**Glutathione S-transferase Mu 1 (GSTM1) in Bos taurus**

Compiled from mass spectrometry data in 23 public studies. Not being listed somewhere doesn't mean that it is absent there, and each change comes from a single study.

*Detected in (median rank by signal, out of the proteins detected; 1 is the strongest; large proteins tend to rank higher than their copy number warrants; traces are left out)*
• sperm: rank 9 of 2500 (1 study)
• submandibular gland: rank 29 of 3100 (1 study)
• testis: rank 99 of 4400 (1 study)
• anterior pituitary: rank 110 of 3800 (1 study)
• arcuate nucleus: rank 120 of 4300 (1 study)
• vitreous humor: rank 78 of 1200 (1 study)
• rumen wall: rank 80 of 560 (1 study)
• liver: rank 100 of 720 (1 study)
• foodcrust: rank 69 of 230 (1 study)
• skeletal muscle: rank 150 of 940 (1 study)
• longissimus thoracis muscle: rank 120 of 600 (1 study)
• cerebral cortex: rank 190 of 1200 (1 study)
• corpus luteum: rank 240 of 1700 (1 study)
• kidney: rank 580 of 5200 (1 study)
• rumen epithelium: rank 570 of 3000 (1 study)
• cumulus cells: rank 660 of 2100 (1 study)
• oocytes: rank 440 of 840 (1 study)
• granulosa cells: rank 990 of 4100 (1 study)
• myoblasts: rank 1200 of 4800 (1 study)
• embryo: rank 850 of 1700 (1 study)

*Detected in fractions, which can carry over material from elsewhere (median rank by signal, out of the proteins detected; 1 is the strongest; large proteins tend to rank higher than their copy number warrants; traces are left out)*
• lens cortex, soluble fraction: rank 18 of 710 (1 study)
• lens cortex, insoluble fraction: rank 33 of 1200 (1 study)
• rod outer segments, membranes: rank 60 of 2900 (1 study)
• vitreous humor, extracellular vesicles: rank 130 of 970 (1 study)
• seminal plasma, extracellular vesicles: rank 360 of 1800 (1 study)

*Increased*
• corpus luteum of German Fleckvieh dairy cows | estrous cycle day 8-12 vs day 5-7 | 2.6× (n=8)
• small extracellular vesicles isolated by ultracentrifugation from foetal bovine serum | heat inactivation after EV depletion vs no heat inactivation | 3.8× (n=3)
• small extracellular vesicles isolated by ultracentrifugation from foetal bovine serum | heat inactivation after EV depletion vs heat inactivation before EV depletion | 2.3× (n=3)
• primary bovine myoblast lines derived from skeletal muscle and expanded in culture | conventional differentiation medium vs undifferentiated myoblasts in myoblast medium | 7.8× (n=2)

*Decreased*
• corpus luteum of German Fleckvieh dairy cows | estrous cycle day >18 vs day 13-17 (regression) | 2.4× (n=8)

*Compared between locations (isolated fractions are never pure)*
• insoluble fraction of lens cortex fiber cells from bovine lenses | outer cortex region 2 vs inner cortex | 1.7× lower (n=4)